## ypt3, GTP-binding protein ypt3, Schizosaccharomyces pombe

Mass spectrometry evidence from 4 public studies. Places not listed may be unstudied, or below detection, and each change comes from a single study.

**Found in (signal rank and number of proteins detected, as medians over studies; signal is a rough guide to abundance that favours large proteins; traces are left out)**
cultured cells  no. 460 of 2400 (3 studies, 360 to 560)

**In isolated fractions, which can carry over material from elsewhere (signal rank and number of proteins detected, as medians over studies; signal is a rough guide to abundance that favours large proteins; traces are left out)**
cultured cells, culture medium  no. 290 of 2800 (1 study)

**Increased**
fission yeast p41-nmt1:slp1 cells grown in EMM | thiamine (5 h, slp1 repression) vs 0 h | 1.6-fold (n=4)
fission yeast p41-nmt1:slp1 cells grown in EMM | thiamine (6 h, slp1 repression) vs 0 h | 1.6-fold (n=4)
culture medium of Schizosaccharomyces pombe cells grown in defined synthetic medium for 12 h | phosphate starvation for 12 h vs phosphate-replete medium | 4.1-fold (n=3)